# CSNK2A2, Casein kinase 2 alpha 2 in Macaca fascicularis

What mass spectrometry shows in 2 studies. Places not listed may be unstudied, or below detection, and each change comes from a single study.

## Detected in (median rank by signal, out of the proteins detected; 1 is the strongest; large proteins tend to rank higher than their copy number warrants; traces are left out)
- sperm | rank 420 of 1500 (1 study)
- cerebral cortex | rank 1400 of 5300 (1 study)
- spinal cord | rank 1900 of 5200 (1 study)